Proteome changes with Torin1 in Fam134a-knockout rat RCS chondrosarcoma cells

RCS rat chondrosarcoma cells lacking Fam134a (RETREG2) were treated with Torin1 or left untreated. Fam134a is one of three FAM134 reticulon-like receptors that deliver endoplasmic reticulum to autophagosomes. Torin1 is an ATP-competitive mTOR inhibitor that switches on autophagy and lysosome biogenesis. Whole-cell proteomes were measured label-free.

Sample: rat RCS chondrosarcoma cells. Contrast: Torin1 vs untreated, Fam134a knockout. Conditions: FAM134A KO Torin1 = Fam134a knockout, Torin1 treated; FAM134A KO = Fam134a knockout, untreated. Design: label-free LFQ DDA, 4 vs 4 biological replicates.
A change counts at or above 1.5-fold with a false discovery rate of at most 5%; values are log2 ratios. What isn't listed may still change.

Of 3182 proteins compared, 70 were higher and 88 lower in “FAM134A KO Torin1” than in “FAM134A KO”.

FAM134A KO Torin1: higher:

| Gene | Protein id | Name | Log2 fold change | Same direction in |
| --- | --- | --- | --- | --- |
| Gpnmb | Q6P7C7 | Transmembrane glycoprotein NMB | +1.4 | 4/4 |
| Calm3/Calm2/Calm1 | P0DP31 | Calmodulin-3 | +1.3 | 4/4 |
| Nhlrc3 | D4A2F6 | NHL repeat containing 3 | +1.3 | 4/4 |
| Ptgds | P22057 | Prostaglandin-H2 D-isomerase | +1.2 | 4/4 |
| Glmp | Q68FV6 | Glycosylated lysosomal membrane protein | +1.1 | 3/3 |
| Glipr2 | F1M5V2 | GLI pathogenesis-related 2 | +1.1 | 4/4 |
| Irs1 | P35570 | Insulin receptor substrate 1 | +1.1 | 4/4 |
| H1-0 | P43278 | Histone H1.0 | +1.1 | 4/4 |
| Txnip | Q5M7W1 | Thioredoxin-interacting protein | +1.0 | 4/4 |
| Sun2 | D3ZTT7 | Sad1 and UNC84 domain containing 2 | +0.9 | 4/4 |
| Sod1 | P07632 | Superoxide dismutase [Cu-Zn] | +0.9 | 4/4 |
| A0A0G2K8X3 | A0A0G2K8X3 |  | +0.9 | 4/4 |
| Rragc | Q0D2L6 | Ras-related GTP-binding protein | +0.9 | 2/2 |
| Inpp5a | D3ZZX1 | Inositol polyphosphate-5-phosphatase A | +0.9 | 2/2 |
| Hnrnph2 | Q6AY09 | Heterogeneous nuclear ribonucleoprotein H2 | +0.9 | 4/4 |
| Capn6 | O88501 | Calpain-6 | +0.8 | 4/4 |
| Cpq | Q6IRK9 | Carboxypeptidase Q | +0.8 | 4/4 |
| Cd9 | P40241 | CD9 antigen | +0.8 | 3/3 |
| Marcks | P30009 | Myristoylated alanine-rich C-kinase substrate | +0.8 | 4/4 |
| Ctsb | P00787 | Cathepsin B | +0.8 | 4/4 |
| Ccs | Q9JK72 | Copper chaperone for superoxide dismutase | +0.8 | 4/4 |
| Scarb2 | P27615 | Lysosome membrane protein 2 | +0.7 | 4/4 |
| Aga | P30919 | N(4)-(Beta-N-acetylglucosaminyl)-L-asparaginase | +0.7 | 4/4 |
| Tgfb2 | Q07257 | Transforming growth factor beta-2 proprotein | +0.7 | 4/4 |
| Lsm8 | B2RZB6 |  | +0.7 | 4/4 |
| Gm2a | Q6IN37 | GM2 ganglioside activator | +0.7 | 4/4 |
| Lsm2 | A0A0G2K8Q7 | LSM2 homolog, U6 small nuclear RNA and mRNA degradation associated | +0.7 | 4/4 |
| Ndufa6 | D4A3V2 | NADH dehydrogenase [ubiquinone] 1 alpha subcomplex subunit 6 | +0.7 | 4/4 |
| Atpaf2 | D3ZTW7 | ATP synthase mitochondrial F1 complex assembly factor 2 | +0.7 | 2/2 |
| Gba | B2RYC9 | Glucosylceramidase | +0.7 | 4/4 |
| Akr1a1 | P51635 | Aldo-keto reductase family 1 member A1 | +0.7 | 4/4 |
| Gar1 | Q6AYA1 | H/ACA ribonucleoprotein complex subunit 1 | +0.7 | 4/4 |
| Man2b1 | Q6P762 | Alpha-mannosidase | +0.7 | 4/4 |
| Sub1 | Q63396 | Activated RNA polymerase II transcriptional coactivator p15 | +0.7 | 4/4 |
| Nucb2 | Q9JI85 | Nucleobindin-2 | +0.7 | 4/4 |
| Rexo2 | Q5U1X1 | Oligoribonuclease, mitochondrial | +0.7 | 4/4 |
| S100a6 | P05964 | Protein S100-A6 | +0.7 | 4/4 |
| Nfkb1 | Q63369 | Nuclear factor NF-kappa-B p105 subunit | +0.7 | 4/4 |
| Mrpl12 | D3ZXF9 | Large ribosomal subunit protein bL12m | +0.7 | 4/4 |
| Fahd1 | Q6AYQ8 | Oxaloacetate tautomerase FAHD1, mitochondrial | +0.7 | 4/4 |
| Mrps18b | F6Q5K7 | Small ribosomal subunit protein mS40 | +0.7 | 4/4 |
| Bckdha | P11960 | 2-oxoisovalerate dehydrogenase subunit alpha, mitochondrial | +0.7 | 4/4 |
| Fus | Q5PQK2 | Fus RNA binding protein | +0.7 | 4/4 |
| H1-1 | D4A3K5 | Histone H1.1 | +0.7 | 4/4 |
| Gpc1 | P35053 | Glypican-1 | +0.7 | 4/4 |
| Tpm1 | P04692 | Tropomyosin alpha-1 chain | +0.6 | 4/4 |
| Gns | Q32KJ5 | N-acetylglucosamine-6-sulfatase | +0.6 | 4/4 |
| Alpl | P08289 | Alkaline phosphatase, tissue-nonspecific isozyme | +0.6 | 4/4 |
| Gaa | Q6P7A9 | Lysosomal alpha-glucosidase | +0.6 | 4/4 |
| Nt5e | P21588 | 5'-nucleotidase | +0.6 | 4/4 |
| Dnase2 | Q9QZK8 | Deoxyribonuclease-2-alpha | +0.6 | 4/4 |
| Lamp1 | P14562 | Lysosome-associated membrane glycoprotein 1 | +0.6 | 4/4 |
| Ak3 | P29411 | GTP:AMP phosphotransferase AK3, mitochondrial | +0.6 | 4/4 |
| Plbd2 | Q4QQW8 | Putative phospholipase B-like 2 | +0.6 | 4/4 |
| Gcsh | Q5I0P2 | Glycine cleavage system H protein, mitochondrial | +0.6 | 4/4 |
| S100b | P04631 | Protein S100-B | +0.6 | 4/4 |
| Dpp7 | Q9EPB1 | Dipeptidyl peptidase 2 | +0.6 | 4/4 |
| Snrpb/Snrpn | P17136 | Small nuclear ribonucleoprotein-associated protein B | +0.6 | 4/4 |
| Vim | P31000 | Vimentin | +0.6 | 4/4 |
| Mcu | A0A0G2K059 | Calcium uniporter protein | +0.6 | 4/4 |
| Fbxo2 | G3V774 |  | +0.6 | 4/4 |
| Naga | Q66H12 | Alpha-N-acetylgalactosaminidase | +0.6 | 4/4 |
| Ttgn1 | P19814 | Trans-Golgi network integral membrane protein TGN38 | +0.6 | 4/4 |
| Pgp | D3ZDK7 | Glycerol-3-phosphate phosphatase | +0.6 | 4/4 |
| Selenof | Q923V8 | Selenoprotein F | +0.6 | 3/3 |
| Tex101 | Q924B5 | Testis-expressed protein 101 | +0.6 | 4/4 |
| Eif4ebp1 | Q62622 | Eukaryotic translation initiation factor 4E-binding protein 1 | +0.6 | 4/4 |
| Fam234a | Q5M7W6 | Protein FAM234A | +0.6 | 4/4 |
| Ahnak | A0A0G2JUA5 | AHNAK nucleoprotein | +0.6 | 4/4 |

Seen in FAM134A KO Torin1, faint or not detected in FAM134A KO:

| Symbol | Accession | Protein name | Replicates detected |
| --- | --- | --- | --- |
| Tcp11l2 | Q568Z0 | T-complex protein 11-like protein 2 | 4/4 |

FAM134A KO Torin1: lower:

| Gene | Accession | Name | Log2 fold change | Same direction in |
| --- | --- | --- | --- | --- |
| Gnpat | Q9ES71 | Dihydroxyacetone phosphate acyltransferase | -2.3 | 4/4 |
| Rrm2 | Q4KLN6 | Ribonucleoside-diphosphate reductase subunit M2 | -2.2 | 4/4 |
| Uck2 | Q9QYG8 | Uridine-cytidine kinase 2 | -1.7 | 4/4 |
| Far1 | Q66H50 | Fatty acyl-CoA reductase 1 | -1.6 | 4/4 |
| Acox1 | P07872 | Peroxisomal acyl-coenzyme A oxidase 1 | -1.6 | 4/4 |
| Uhrf1 | Q7TPK1 | E3 ubiquitin-protein ligase UHRF1 | -1.6 | 4/4 |
| Pex1 | D3ZZB2 | Peroxisomal ATPase PEX1 | -1.5 | 4/4 |
| Mapre2 | Q3B8Q0 | Microtubule-associated protein RP/EB family member 2 | -1.5 | 2/2 |
| Hsd17b4 | P97852 | Peroxisomal multifunctional enzyme type 2 | -1.5 | 3/3 |
| Agps | F1M9Q8 | Alkylglycerone-phosphate synthase | -1.4 | 3/3 |
| Espl1 | D3ZDT7 | separase | -1.3 | 3/3 |
| Tk1 | M0RCX2 | Thymidine kinase | -1.3 | 4/4 |
| Mgp | P08494 | Matrix Gla protein | -1.3 | 4/4 |
| Dcun1d1 | A0A0G2K8D6 | DCN1-like protein | -1.2 | 3/3 |
| Kpna2 | Q6P6T9 | Importin subunit alpha | -1.2 | 4/4 |
| Camk1 | Q63450 | Calcium/calmodulin-dependent protein kinase type 1 | -1.1 | 4/4 |
| Ube2c | D3ZUW6 | Ubiquitin-conjugating enzyme E2 C | -1.0 | 3/3 |
| Csde1 | P18395 | Cold shock domain-containing protein E1 | -1.0 | 4/4 |
| Myd88 | Q6Y1S1 | Myeloid differentiation primary response protein MyD88 | -1.0 | 3/3 |
| Agap3 | A0A0G2JZ83 | ArfGAP with GTPase domain, ankyrin repeat and PH domain 3 | -1.0 | 4/4 |
| Edf1 | P69736 | Endothelial differentiation-related factor 1 | -1.0 | 4/4 |
| Hspbp1 | Q6IMX7 | Hsp70-binding protein 1 | -1.0 | 4/4 |
| Hgh1 | Q6AY79 | Protein HGH1 homolog | -0.9 | 4/4 |
| Ddx49 | E9PTF0 | Probable ATP-dependent RNA helicase DDX49 | -0.9 | 4/4 |
| Riok3 | D3ZND9 | Serine/threonine-protein kinase RIO3 | -0.9 | 4/4 |
| Wdr6 | Q5XFW6 | tRNA (34-2'-O)-methyltransferase regulator WDR6 | -0.9 | 4/4 |
| Dnaja1 | P63036 | DnaJ homolog subfamily A member 1 | -0.9 | 4/4 |
| Col2a1 | P05539 | Collagen alpha-1(II) chain | -0.9 | 4/4 |
| Cluh | A0A0U1RRV5 | Clustered mitochondria protein homolog | -0.9 | 4/4 |
| Atp5pf | P21571 | ATP synthase peripheral stalk subunit F6, mitochondrial | -0.9 | 3/3 |
| Nek6 | P59895 | Serine/threonine-protein kinase Nek6 | -0.9 | 3/3 |
| Mat2a | P18298 | S-adenosylmethionine synthase isoform type-2 | -0.8 | 4/4 |
| Nisch | Q4G017 | Nischarin | -0.8 | 2/2 |
| Pxylp1 | Q66H78 | 2-phosphoxylose phosphatase 1 | -0.8 | 3/3 |
| Abcf2 | A0A096MIV5 | ATP binding cassette subfamily F member 2 | -0.8 | 4/4 |
| Klhl13 | F1LM44 | Kelch-like family member 13 | -0.8 | 4/4 |
| Atad2 | D3ZJD2 | ATPase family AAA domain-containing protein 2 | -0.8 | 4/4 |
| Castor1 | Q5BJZ0 | Cytosolic arginine sensor for mTORC1 subunit 1 | -0.8 | 4/4 |
| Ckap2 | D3ZPD0 | Cytoskeleton associated protein 2 | -0.8 | 4/4 |
| Grk2 | P26817 | Beta-adrenergic receptor kinase 1 | -0.8 | 4/4 |
| Acaa1a/Acaa1b | P21775 | 3-ketoacyl-CoA thiolase A, peroxisomal | -0.8 | 4/4 |
| Dnmt1 | Q9Z330 | DNA (cytosine-5)-methyltransferase 1 | -0.8 | 4/4 |
| Rrm1 | Q5U2Q5 | Ribonucleoside-diphosphate reductase | -0.8 | 4/4 |
| Caprin1 | Q5M9G3 | Caprin-1 | -0.8 | 4/4 |
| Paox | D3Z8W0 |  | -0.8 | 4/4 |
| Cdk2 | Q63699 | Cyclin-dependent kinase 2 | -0.8 | 4/4 |
| Txndc9 | Q8K581 | Thioredoxin domain-containing protein 9 | -0.8 | 4/4 |
| Ints7 | D4ADS6 | Integrator complex subunit 7 | -0.7 | 4/4 |
| Gpcpd1 | Q80VJ4 | Glycerophosphocholine phosphodiesterase GPCPD1 | -0.7 | 3/3 |
| Ckap5 | F1M949 | Cytoskeleton-associated protein 5 | -0.7 | 4/4 |
| Mtg1 | E9PTB3 | Mitochondrial GTPase 1 | -0.7 | 4/4 |
| Usp36 | A0A0G2K033 | ubiquitinyl hydrolase 1 | -0.7 | 4/4 |
| Bag3 | Q5U2U8 |  | -0.7 | 4/4 |
| Rps23 | P62268 | Small ribosomal subunit protein uS12 | -0.7 | 4/4 |
| Klhdc10 | Q5U3Y0 | Kelch domain-containing protein 10 | -0.7 | 3/3 |
| Pno1 | Q6VBQ8 | RNA-binding protein PNO1 | -0.7 | 4/4 |
| Txlna | B2GV14 | Taxilin alpha | -0.7 | 4/4 |
| Kif21a | D4A1V5 | Kinesin-like protein | -0.7 | 4/4 |
| Tfrc | Q99376 | Transferrin receptor protein 1 | -0.7 | 4/4 |
| Dync1li2 | Q62698 | Cytoplasmic dynein 1 light intermediate chain 2 | -0.7 | 3/3 |
| Ppat | P35433 | Amidophosphoribosyltransferase | -0.7 | 4/4 |
| Prex1 | D3ZS72 | Phosphatidylinositol-3,4,5-trisphosphate-dependent Rac exchange factor 1 | -0.7 | 4/4 |
| Hat1 | Q5M939 | Histone acetyltransferase type B catalytic subunit | -0.7 | 4/4 |
| Cdk4 | P35426 | Cyclin-dependent kinase 4 | -0.7 | 4/4 |
| Shcbp1 | A0A0G2K2J0 | SHC SH2 domain-binding protein 1 | -0.7 | 4/4 |
| Cdc34 | D4A453 | Cell division cycle 34, ubiqiutin conjugating enzyme | -0.7 | 3/3 |
| Wdhd1 | D3ZN63 | WD repeat and HMG-box DNA-binding protein 1 | -0.7 | 4/4 |
| Arhgap17 | Q99N37 | Rho GTPase-activating protein 17 | -0.7 | 2/2 |
| Hip1 | G3V8Y8 | Huntingtin interacting protein 1 | -0.7 | 4/4 |
| Lonp2 | Q3MIB4 | Lon protease homolog 2, peroxisomal | -0.6 | 4/4 |
| Jmjd6 | Q6AYK2 | Bifunctional arginine demethylase and lysyl-hydroxylase JMJD6 | -0.6 | 4/4 |
| Adss | D4AEP0 | Adenylosuccinate synthetase isozyme 2 | -0.6 | 4/4 |
| Eif4g1 | D3ZU13 | Eukaryotic translation initiation factor 4 gamma 1 | -0.6 | 4/4 |
| Aamp | G3V7V2 | Angio-associated, migratory cell protein | -0.6 | 4/4 |
| Eef2 | P05197 | Elongation factor 2 | -0.6 | 4/4 |
| Tmem263 | B2RZ08 | RGD1563325 protein | -0.6 | 4/4 |
| Heatr5a | F1LSK5 | HEAT repeat containing 5A | -0.6 | 4/4 |
| Rpl23a | P62752 | Large ribosomal subunit protein uL23 | -0.6 | 4/4 |
| Plcg1 | P10686 | 1-phosphatidylinositol 4,5-bisphosphate phosphodiesterase gamma-1 | -0.6 | 4/4 |
| Smap1 | M0RC57 | Small ArfGAP 1 | -0.6 | 4/4 |
| Myh9 | Q62812 | Myosin-9 | -0.6 | 4/4 |
| Stau1 | Q9ET50 | Double-stranded RNA-binding protein Staufen homolog 1 | -0.6 | 3/3 |
| Dut | P70583 | Deoxyuridine 5'-triphosphate nucleotidohydrolase | -0.6 | 4/4 |
| Rptor | D3ZDU2 | Regulatory associated protein of MTOR, complex 1 | -0.6 | 4/4 |
| Hsph1 | Q66HA8 | Heat shock protein 105 kDa | -0.6 | 4/4 |
| Heatr3 | D3ZV81 | HEAT repeat-containing protein 3 | -0.6 | 4/4 |
| Btf3 | Q5U3Y8 | Transcription factor BTF3 | -0.6 | 4/4 |
| Fam180a | D3Z9K6 | Family with sequence similarity 180, member A | -0.6 | 4/4 |

Lysosomal proteins rise with Torin1, including Lamp1, Glmp, Scarb2, cathepsin B, Aga and Gpnmb. Peroxisomal enzymes (Gnpat, Far1, Agps, Acox1, Hsd17b4, Pex1) and proliferation-associated proteins (Rrm2, Tk1, Uhrf1, Ube2c) fall. Irs1 increases, consistent with loss of mTORC1–S6K feedback.